UTRN, Utrophin, Equus caballus

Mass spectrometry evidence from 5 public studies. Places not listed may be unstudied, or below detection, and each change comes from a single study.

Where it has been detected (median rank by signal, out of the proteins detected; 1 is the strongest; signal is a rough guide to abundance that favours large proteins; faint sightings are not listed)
* right ventricle — #480 of 4600 (1 study)
* left ventricle — #500 of 4500 (1 study)
* deep digital flexor tendon — #570 of 3900 (1 study)
* superficial digital flexor tendon — #620 of 4600 (1 study)
* common digital extensor tendon — #640 of 3800 (1 study)
* endometrium — #520 of 2000 (1 study)
* left atrium — #1100 of 3800 (2 studies, 440 to 1800)
* right atrium — #1100 of 3900 (2 studies, 380 to 1900)
* articular cartilage — #1400 of 3000 (1 study)